**Homo sapiens FGGY FGGY carbohydrate kinase domain-containing protein**

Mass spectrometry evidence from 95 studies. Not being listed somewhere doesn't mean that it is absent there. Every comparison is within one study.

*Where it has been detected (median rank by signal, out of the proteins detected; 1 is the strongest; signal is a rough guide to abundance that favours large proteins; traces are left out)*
primary hepatocytes; rank 1200 of 4900 (3 studies, 1100 to 1400)
hepatocytes; rank 1100 of 3500 (7 studies, 580 to 2400)
liver; rank 1400 of 4700 (19 studies, middle half 1200 to 1600)
kidney tubulointerstitium; rank 2000 of 6800 (1 study)
kidney; rank 1900 of 5200 (2 studies, 1800 to 2100)
kidney tubules; rank 2000 of 5000 (1 study)
kidney cortex; rank 2300 of 6200 (1 study)
metastatic pancreatic ductal adenocarcinoma tumor; rank 2900 of 7000 (1 study)
hepatocyte spheroids; rank 2000 of 3200 (3 studies, 1400 to 2000)
colon; rank 2400 of 4400 (1 study)
colorectal tumor; rank 3300 of 8000 (2 studies, 200 to 6300)
MRC-5 cells; rank 2800 of 5900 (1 study)
heart left ventricle; rank 3000 of 6800 (2 studies, 2700 to 3400)
soleus muscle; rank 2600 of 4700 (2 studies, 2400 to 2800)
anterior lens capsule; rank 2800 of 5500 (1 study)
articular chondrocytes; rank 3300 of 7200 (1 study)
MRC-5 cells (Homo sapiens with Simian adenovirus Y25 with Severe acute respiratory syndrome coronavirus 2); rank 3200 of 5900 (1 study)
choroid plexus organoids; rank 3300 of 6300 (1 study)
LS1034 cells; rank 3900 of 7900 (1 study)
sperm; rank 3600 of 6800 (2 studies, 2500 to 4700)
mammary epithelial and breast cancer cell lines; rank 2900 of 4300 (1 study)
cerebral organoids; rank 3600 of 6100 (1 study)
THP-1 macrophages; rank 3900 of 7100 (1 study)
ovarian tumor; rank 4400 of 8900 (1 study)
blood outgrowth endothelial cells; rank 4300 of 8300 (1 study)
THP-1 macrophages (Homo sapiens with Vaccinia virus); rank 4100 of 7200 (1 study)
aortic endothelial cells; rank 4500 of 8600 (1 study)
mesangial cells; rank 4000 of 6800 (1 study)
synovial membrane; rank 4000 of 7000 (1 study)
renal proximal tubular epithelial cells (Homo sapiens with BK polyomavirus); rank 4200 of 7500 (1 study)
retinal pigment epithelium; rank 4200 of 7100 (1 study)
cancer-associated fibroblasts; rank 4200 of 6700 (2 studies, 4100 to 4200)
renal proximal tubular epithelial cells; rank 4500 of 7500 (1 study)
myocardium; rank 4000 of 6000 (1 study)
cardiac endothelial cells; rank 4800 of 8400 (1 study)
cultured adipocytes; rank 4100 of 6000 (1 study)
kidney tubular epithelial cells; rank 5100 of 9200 (1 study)
liver endothelial cells; rank 5000 of 8400 (1 study)
white matter; rank 4500 of 6900 (1 study)
lung; rank 5400 of 9800 (2 studies, 5400 to 5500)
urothelial cells (Homo sapiens with BK polyomavirus); rank 4800 of 7500 (1 study)
LNCaP cells; rank 5200 of 8800 (1 study)
lung endothelial cells; rank 5200 of 8500 (1 study)
embryonic stem cells; rank 5400 of 9000 (1 study)
exocrine pancreas; rank 4700 of 6700 (1 study)
pancreatic islets; rank 4800 of 6900 (1 study)
liver metastasis; rank 4800 of 7000 (1 study)
urothelial cells; rank 5000 of 7500 (1 study)
HUVEC; rank 5300 of 8500 (1 study)
iPSC-derived macrophages; rank 5500 of 9100 (1 study)
kidney endothelial cells; rank 5400 of 8500 (1 study)
prostate cancer organoids; rank 4900 of 7100 (1 study)
embryoid bodies; rank 5600 of 9000 (1 study)
breast; rank 5100 of 7300 (1 study)
brain endothelial cells; rank 5500 of 8500 (1 study)
U2OS cells; rank 5700 of 8700 (1 study)
prefrontal cortex; rank 5800 of 8500 (1 study)
NCI-H929 cells; rank 5900 of 8500 (1 study)
PANC-1 cells; rank 6000 of 8600 (1 study)
LS180 cells; rank 7300 of 11000 (1 study)

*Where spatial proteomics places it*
cytosol; SGBS adipocytes, SGBS preadipocytes

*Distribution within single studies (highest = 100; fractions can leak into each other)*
pleura cancer cell lines 100, kidney cancer cell lines 86, ovary cancer cell lines 54, skin cancer cell lines 50, down to autonomic ganglia cancer cell lines 26
MCF7 cells 100, HCC70 cells 84, HCC1569 cells 79, LCC2 cells 71, down to HCC1187 cells 43
hepatocytes 100
COG-LL-394h cells 100, NALM-16 cells 67, MHH-CALL-4 cells 66, Kasumi-10 cells 60, down to MOLT-16 cells 11

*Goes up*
cultured human cells (FamC set); Torin vs DMSO: 1.4x (n=4)
human HCC827 lung adenocarcinoma cells; gefitinib-resistant HCC827/GR vs parental HCC827: 1.6x (n=3)
NP-40-insoluble fraction of human IMR90 lung fibroblasts; replicative senescent vs proliferative, both ATP-supplemented: 1.6x (n=4)
total lysate of human IMR90 lung fibroblasts; replicative senescent vs proliferative: 1.8x (n=4)
proliferative early-passage human IMR90 lung fibroblasts; serum starvation (0.01% FBS, 1 day) vs complete medium: 1.6x (n=3)
human IMR90 lung fibroblasts; replicative senescence vs proliferative cells: 2x (n=4)
H9 human embryonic stem cells differentiating into induced neurons by NGN2 induction; day 2 vs day 0 of neuronal differentiation: 1.6x (n=2)
H9 human embryonic stem cells differentiating into induced neurons by NGN2 induction; day 4 vs day 0 of neuronal differentiation: 2.6x (n=2)
H9 human embryonic stem cells differentiating into induced neurons by NGN2 induction; day 6 vs day 0 of neuronal differentiation: 2.7x (n=2)
H9 human embryonic stem cells differentiating into induced neurons by NGN2 induction; day 8 vs day 0 of neuronal differentiation: 2.7x (n=2); this study has 2 more such comparisons
human iPSC-derived cardiomyocytes; day 60 vs day 5 of maturation, wild type: 4.7x (n=3)
human iPSC-derived cardiomyocytes; day 60 vs day 5 of maturation, cTnC D65A mutant: 4.8x (n=3)
human LNCaP prostate cancer cells vs human RWPE-1 benign prostate epithelial cells; LNCaP prostate cancer cells vs benign RWPE-1 cells, both in MEM: 7.2x (n=3)
human LNCaP cells grown in charcoal-stripped serum medium; 10 nM R1881 vs ethanol vehicle: 1.9x (n=3)
human OCI-Ly18 diffuse large B cell lymphoma cells; DOT1L inhibitor plus EZH2 inhibitor vs DMSO: 2.1x (n=4)
human OCI-Ly8 diffuse large B cell lymphoma cells; DOT1L inhibitor plus EZH2 inhibitor vs DMSO: 1.7x (n=4)
human PANC-1 pancreatic cancer cells; RMC-7977 (168 h) vs DMSO: 1.8x (n=3)
human PC3 prostate cancer cells vs human RWPE-1 benign prostate epithelial cells; PC3 prostate cancer cells vs benign RWPE-1 cells, both in MEM: 5.2x (n=3)
human ReNcell neural stem cells differentiated into neurons; day 3 vs day 0 of neuronal induction, 2D culture: 1.7x (n=2)
human ReNcell neural stem cells differentiated into neurons; day 8 vs day 0 of neuronal induction, 2D culture: 2.3x (n=2)
human ReNcell neural stem cells differentiated into neurons; day 18 vs day 0 of neuronal induction, 2D culture: 2.2x (n=2)
human ReNcell neural stem cells differentiated into neurons; day 3 vs day 0 of neuronal induction, 3D culture: 1.4x (n=2)

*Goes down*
extracellular vesicles isolated from human amniotic fluid; term vs second trimester gestation: quantified only in Second trimester (n=6)
primary B cells isolated from human peripheral blood and cultured; EBV infection (2 days) vs uninfected: 1.4x (n=3)
primary B cells isolated from human peripheral blood and cultured; EBV infection (4 days) vs uninfected: 1.5x (n=3)
primary B cells isolated from human peripheral blood and cultured; EBV infection (7 days) vs uninfected: 1.5x (n=3)
surgically resected breast tissue from patients with triple-negative breast cancer; triple-negative breast tumor vs matched adjacent non-tumor tissue: 1.7x (n=9)
human JMSU1 bladder cancer cells; erdafitinib-resistant vs parental: 1.6x (n=3)
human K562 chronic myeloid leukemia cells and their imatinib-resistant derivative ImR; imatinib-resistant ImR vs parental K562, both drug-free: 1.9x (n=4)
liver tissue from patients with hepatocellular carcinoma; hepatocellular carcinoma tumor vs adjacent non-tumor tissue: 15x (n=124)
liver tissue of hepatocellular carcinoma patients; hepatocellular carcinoma tumor vs matched adjacent non-tumor tissue: 8x (n=8)
formalin-fixed paraffin-embedded liver tissue from patients with hepatocellular carcinoma; lymphocyte-rich hepatocellular carcinoma vs adjacent normal tissue: 2.1x (n=13)
immune cell-depleted cell pellets (tumor, hepatocyte and stromal cells) from liver tissue of patients with hepatocellular carcinoma; hepatocellular carcinoma tumor vs adjacent non-tumorous liver: 10x (n=29)
RIPA-soluble protein fraction of human liver tissue; severe alcohol-related hepatitis vs healthy liver: 2.7x (n=11)
RIPA-soluble protein fraction of human liver tissue; severe alcohol-related hepatitis vs alcohol-related cirrhosis: 1.7x (n=12)
early-stage non-small cell lung cancer tumours; large cell neuroendocrine carcinoma vs adenocarcinoma: 1.3x (n=10)

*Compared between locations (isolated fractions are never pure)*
Homo sapiens; liver sinusoidal endothelial cells vs hepatocytes: quantified only in Hepatocytes (n=3)